# VPS33A, Vacuolar protein sorting-associated protein 33A, Homo sapiens [Q96AX1] (entries 1 to 217 of 651)

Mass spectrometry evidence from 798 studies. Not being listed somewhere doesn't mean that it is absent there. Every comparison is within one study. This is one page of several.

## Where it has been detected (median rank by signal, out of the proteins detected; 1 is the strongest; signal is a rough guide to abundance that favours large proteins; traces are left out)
high-grade glioma — #570 of 4600 (1 study)
germinal vesicle oocytes — #960 of 6000 (1 study)
2-cell embryo — #980 of 6100 (1 study)
fibroblasts (Homo sapiens with Human betaherpesvirus 5) — #1200 of 6900 (1 study)
QH cells — #860 of 3500 (1 study)
HFE145 cells — #750 of 2400 (1 study)
TEX cells — #1300 of 6800 (1 study)
skin-derived mast cells — #1000 of 4100 (1 study)
synovial membrane — #1400 of 7000 (1 study)
glioma stem cells — #1400 of 7000 (3 studies, 1300 to 2000)
bone marrow plasma cells — #1300 of 5900 (1 study)
iPSC-derived microglia — #1400 of 6500 (3 studies, 1300 to 1800)
hESC-derived organoids — #1500 of 7200 (1 study)
melanoma — #1600 of 7300 (3 studies, 1100 to 2800)
liver sinusoidal endothelial cells — #1500 of 6800 (1 study)
HFFF2 cells (Homo sapiens with Human betaherpesvirus 5) — #1500 of 6800 (1 study)
MRC-5 cells — #1400 of 5900 (1 study)
MRC-5 cells (Homo sapiens with Simian adenovirus Y25 with Severe acute respiratory syndrome coronavirus 2) — #1400 of 5900 (1 study)
brain — #1300 of 5100 (3 studies, 900 to 2100)
JJN-3 cells — #1800 of 8400 (1 study)
chronic lymphocytic leukemia cells — #1100 of 3400 (2 studies, 870 to 1400)
HFFF-TERT fibroblasts (Homo sapiens with human cytomegalovirus) — #1500 of 5800 (1 study)
pancreatic neuroendocrine neoplasm — #1700 of 7000 (1 study)
differentiated neural progenitor cells — #1600 of 5900 (1 study)
D283 Med cells — #2000 of 9600 (1 study)
microglia — #1700 of 7200 (1 study)
myotubes — #1400 of 4800 (1 study)
blastocyst — #1600 of 5800 (1 study)
OCI-Ly1 cells — #1800 of 7900 (1 study)
MEL202 R625G-DEG cells — #1900 of 7900 (1 study)
OV81.2 cells — #1800 of 7200 (1 study)
iPSC-derived cardioids — #1400 of 4600 (1 study)
induced neurons — #1900 of 7600 (3 studies, 1900 to 2500)
skin organoid epidermis — #1800 of 7100 (1 study)
HFFF2 cells — #1800 of 6700 (1 study)
cultured cancer cells — #2000 of 8300 (1 study)
colon cancer cells — #1700 of 6100 (1 study)
glioblastoma stem cells — #1300 of 3400 (1 study)
pancreatic tumor — #1600 of 5100 (2 studies, 1300 to 1800)
SK-BR-3 cells — #1500 of 4400 (2 studies, 520 to 2400)
endothelial cells — #1400 of 4300 (1 study)
LS1034 cells — #2000 of 7900 (1 study)
T-ALL cells — #1600 of 4800 (2 studies, 820 to 2300)
HLE-B3 cells — #1500 of 4600 (1 study)
fibroblasts (Homo sapiens with human cytomegalovirus) — #1800 of 6600 (1 study)
organotypic epidermis — #1900 of 6700 (1 study)
NCI-H929 cells — #2100 of 8500 (1 study)
Flp-In T-REx 293 cells — #2100 of 8300 (1 study)
adrenal gland — #1900 of 6900 (2 studies, 1100 to 2700)
RCC4 cells — #1800 of 6300 (1 study)
gingival fibroblasts (Homo sapiens with Human alphaherpesvirus 1) — #1700 of 5200 (1 study)
CD4+ T cells — #2100 of 7700 (2 studies, 1900 to 2300)
cultured adipocytes — #1800 of 6000 (1 study)
pericytes — #1900 of 6500 (1 study)
blood neutrophils — #1500 of 4000 (7 studies, 1200 to 2300)
mesangial cells — #2000 of 6800 (1 study)
HCCLM3 cells — #1800 of 5800 (1 study)
EBC-1 cells — #2000 of 7100 (1 study)
T47D cells — #1800 of 5700 (4 studies, 1600 to 1900)
JeKo-1 cells — #1800 of 5500 (1 study)
frontal cortex — #1700 of 5100 (2 studies, 1600 to 1900)
pelvis bone marrow — #1800 of 5500 (1 study)
glioblastoma cells — #2100 of 7200 (3 studies, 1900 to 4300)
perirhinal cortex — #1700 of 4900 (1 study)
hepatic stellate cells — #2000 of 6400 (1 study)
prefrontal cortex — #2300 of 8500 (1 study)
monocytes (Homo sapiens with Zika virus) — #1300 of 2800 (1 study)
fibroblasts (Homo sapiens with Murine respirovirus) — #2100 of 7300 (1 study)
iPSC-derived astrocytes — #2100 of 6800 (4 studies, 1800 to 2300)
patient-derived tumoroids — #2000 of 6600 (1 study)
testis — #1900 of 5700 (1 study)
PC-3 cells — #2000 of 6400 (9 studies, middle half 1900 to 2900)
tonsil — #1800 of 5000 (1 study)
Ewing sarcoma xenograft tumors (Homo sapiens with Mus musculus) — #1900 of 5600 (1 study)
vertebra bone marrow — #1900 of 5400 (1 study)
HFFF-TERT fibroblasts (Homo sapiens with Human betaherpesvirus 5) — #2100 of 7000 (2 studies, 2000 to 2200)
bone marrow stromal stem cells — #1600 of 3700 (1 study)
low-grade serous ovarian cancer cells — #1500 of 3400 (1 study)
peripheral blood AML blasts — #1900 of 5500 (1 study)
retinal pigment epithelium — #2200 of 7100 (1 study)
lentoid bodies — #2400 of 8700 (1 study)
MEG-01 cells — #2200 of 7300 (2 studies, 1900 to 2600)
cerebral cortex — #1900 of 5500 (4 studies, 940 to 2800)
left atrium — #1900 of 5300 (1 study)
TIG-3 cells — #2100 of 6700 (1 study)
Burkitt lymphoma tumor — #1800 of 4900 (1 study)
stem cell-derived cerebral organoids — #2000 of 5600 (1 study)
22Rv1 cells — #2200 of 6700 (3 studies, 1700 to 3100)
valve interstitial cells — #2300 of 7600 (1 study)
white matter — #1900 of 5200 (2 studies, 1700 to 2200)
NALM-6 cells — #2400 of 8100 (1 study)
placenta barrier model — #2200 of 7000 (1 study)
SK-MEL-28 cells — #2800 of 11000 (1 study)
iPSC-derived midbrain progenitor cells — #2200 of 6700 (1 study)
OE33 cells — #1800 of 4600 (2 studies, 820 to 2800)
renal proximal tubular epithelial cells — #2300 of 7500 (1 study)
osteoblasts — #2200 of 7100 (1 study)
renal proximal tubular epithelial cells (Homo sapiens with BK polyomavirus) — #2300 of 7500 (1 study)
fibroblasts — #2200 of 7000 (4 studies, 930 to 4300)
DAOY cells — #2200 of 7000 (1 study)
cervical squamous cell carcinoma cells — #2100 of 6300 (1 study)
IMR-90 cells — #2300 of 7500 (1 study)
Tig120 fibroblasts — #1600 of 3500 (1 study)
lymphoma cell lines — #2600 of 9100 (1 study)
iPSC-derived neurons — #2200 of 6900 (5 studies, 1800 to 2900)
breast cell lines — #1300 of 2300 (1 study)
HaCaT cells (Homo sapiens with Human alphaherpesvirus 1) — #2100 of 5800 (1 study)
ovarian clear cell carcinoma cells — #2100 of 6100 (1 study)
BJ fibroblasts — #1400 of 2500 (1 study)
nasal mucosa — #1700 of 4000 (1 study)
iPSC-derived myoblasts — #2100 of 5700 (1 study)
iPSC-derived macrophages — #1800 of 4500 (4 studies, 1300 to 2900)
Kasumi-1 cells — #1800 of 4500 (3 studies, 1600 to 2600)
HaCaT cells — #2500 of 8400 (3 studies, 2000 to 4000)
iPSC-derived astrocytes (Homo sapiens with JC polyomavirus) — #2400 of 7600 (1 study)
MCF7 and T47D cells — #2400 of 7400 (1 study)
cultured breast cell line — #2300 of 6900 (1 study)
HL-60 cells — #2100 of 5500 (4 studies, 1600 to 3100)
kidney tubular epithelial cells — #2700 of 9200 (1 study)
colorectal cancer organoids — #2200 of 6300 (2 studies, 1800 to 2600)
foreskin fibroblasts — #2000 of 4900 (2 studies, 1300 to 2600)
iPSC-derived cortical neurons — #2100 of 5500 (2 studies, 970 to 3200)
U1 cells (Homo sapiens with Human immunodeficiency virus 1) — #2200 of 6400 (1 study)
A549-hACE2 cells — #2300 of 6700 (1 study)
urothelial cells (Homo sapiens with BK polyomavirus) — #2400 of 7500 (1 study)
monocyte-derived macrophages — #2100 of 5700 (6 studies, 1400 to 2900)
bone marrow mesenchymal stromal cells — #2200 of 5800 (1 study)
circulating osteoprogenitor cells — #1500 of 2900 (1 study)
mature monocyte-derived dendritic cells — #1700 of 3800 (1 study)
NCI-H1568 cells — #2400 of 7200 (1 study)
Huh7 cells (Homo sapiens with MERS coronavirus) — #2300 of 6900 (1 study)
SW1710 cells — #1400 of 2500 (1 study)
skin — #1900 of 4700 (5 studies, 1000 to 3700)
synovial fibroblasts — #2200 of 6000 (1 study)
GAMG cells — #2400 of 7000 (2 studies)
right atrium — #2100 of 5200 (2 studies, 1900 to 2300)
articular chondrocytes — #2400 of 7200 (1 study)
BT-549 cells — #2400 of 7000 (3 studies, 2300 to 2500)
iPSC-derived neural cells — #2600 of 8300 (1 study)
BE(2)-C cells — #2500 of 7400 (1 study)
HFFF-TERT fibroblasts — #2400 of 6900 (2 studies)
neutrophils — #1600 of 3100 (4 studies, 1200 to 1800)
A549-hACE2 cells (Homo sapiens with Severe acute respiratory syndrome coronavirus 2) — #2400 of 6700 (1 study)
intermediate monocytes — #1900 of 4100 (1 study)
urothelial cells — #2500 of 7500 (1 study)
mature monocyte-derived dendritic cells (Homo sapiens with human herpesvirus 1) — #1800 of 3800 (1 study)
KM12L4a cells — #2200 of 5600 (1 study)
left ventricle — #2300 of 6200 (3 studies, 1800 to 3000)
brain organoids (Homo sapiens with Oropouche virus) — #2100 of 5200 (1 study)
MelJuSo cells — #2400 of 6700 (1 study)
peripheral blood leukemia cells — #2200 of 5600 (3 studies, 2000 to 2200)
OV231 cells — #2500 of 7200 (1 study)
cancer-associated fibroblasts — #2400 of 6700 (2 studies, 2400 to 2500)
peripheral blood mononuclear cells — #2300 of 6100 (4 studies, 1400 to 2600)
skull bone marrow — #2000 of 4300 (1 study)
SNU-C5 cells (Homo sapiens with Escherichia coli) — #2800 of 9100 (1 study)
hTERT RPE-1 cells — #2600 of 7800 (2 studies, 2500 to 2700)
kidney cortex — #2300 of 6200 (1 study)
monocyte-derived mature dendritic cells (Homo sapiens with Human alphaherpesvirus 1) — #1900 of 3900 (1 study)
mature monocyte-derived dendritic cells (Homo sapiens with human herpesvirus 2) — #1800 of 3800 (1 study)
mobilized peripheral blood CD34+ cells — #2700 of 8300 (1 study)
CA1 region of hippocampus — #2200 of 5300 (1 study)
iPSC-derived neuronal cells — #2600 of 7600 (1 study)
dermal microvascular endothelial cells — #2400 of 6500 (1 study)
kidney — #2000 of 4500 (3 studies, 1400 to 3000)
U937 cells — #2300 of 5800 (5 studies, 2200 to 3000)
GSC456 glioblastoma stem cells — #2500 of 7000 (1 study)
HFFF-TERT fibroblasts (Homo sapiens with Vaccinia virus) — #2500 of 6900 (2 studies, 2500 to 2600)
monocyte-derived mature dendritic cells — #1900 of 3900 (1 study)
1321N1 cells — #3200 of 11000 (1 study)
WM239A cells — #2600 of 7200 (1 study)
colon — #2100 of 4600 (2 studies, 1700 to 2500)
leukemic stem/progenitor cells — #2700 of 7800 (1 study)
Ramos cells — #2500 of 6600 (3 studies, 2300 to 3900)
patient-derived glioblastoma cells — #2000 of 4100 (1 study)
lung endothelial cells — #2800 of 8500 (1 study)
TT cells — #2800 of 8100 (1 study)
pheochromocytoma cells — #1800 of 3600 (1 study)
blood platelets — #1700 of 3200 (3 studies, 250 to 1800)
intestine — #1600 of 2600 (1 study)
dentate gyrus — #2100 of 4900 (1 study)
blood outgrowth endothelial cells — #2800 of 8300 (1 study)
umbilical vein endothelial cells — #2400 of 5900 (3 studies, 1600 to 2400)
kidney endothelial cells — #2800 of 8500 (1 study)
SNU-C5 cells — #2800 of 8000 (1 study)
activated CD4+ T cells — #1800 of 3400 (1 study)
KBM-7 cells — #2700 of 7500 (1 study)
monocyte-derived mature dendritic cells (Homo sapiens with Human alphaherpesvirus 2) — #1900 of 3900 (1 study)
cortical organoids — #2200 of 4900 (4 studies, 2100 to 2800)
pericytes (Homo sapiens with Human immunodeficiency virus 1 with Severe acute respiratory syndrome coronavirus 2) — #2500 of 6500 (1 study)
cardiac organoids — #2500 of 6600 (1 study)
small airway — #1600 of 2600 (1 study)
cardiac endothelial cells — #2900 of 8400 (1 study)
induced regulatory T cells — #1800 of 3500 (1 study)
skin tumor — #2500 of 6500 (1 study)
AML blasts — #2400 of 5800 (2 studies, 2100 to 2600)
medulloblastoma tumor — #2800 of 8300 (1 study)
cancer cell lines — #2600 of 6900 (2 studies, 2000 to 3300)
U-87 MG cells — #2800 of 7900 (2 studies, 2500 to 3100)
iPSC-derived retinal pigment epithelium — #2700 of 7600 (1 study)
U2OS cells — #2600 of 6600 (13 studies, middle half 2400 to 2800)
bone marrow mesenchymal stem cells — #2400 of 5500 (2 studies, 2000 to 2700)
mesenchymal stem cells — #2500 of 6300 (3 studies, 2300 to 3100)
epidermis of skin equivalent — #1900 of 3700 (1 study)
differentiated neurons — #1800 of 3200 (1 study)
pericytes (Homo sapiens with Severe acute respiratory syndrome coronavirus 2) — #2600 of 6500 (1 study)
midbrain organoids — #2500 of 6300 (1 study)
A431 cells — #2800 of 7900 (3 studies, 2600 to 3500)
1BR3-hTERT cells — #2700 of 7400 (1 study)
monocytes — #1800 of 3000 (2 studies, 1300 to 2200)
MV4-11 cells — #2600 of 6700 (5 studies, 1800 to 3000)
K562 cells — #2700 of 6900 (17 studies, middle half 2000 to 3600)
pleura — #2400 of 5500 (1 study)
skin fibroblasts — #2300 of 5100 (4 studies, 1200 to 3600)
medulloblastoma — #2800 of 7700 (2 studies)
OECM-1 cells — #2600 of 6700 (1 study)
occipital cortex — #2000 of 3800 (1 study)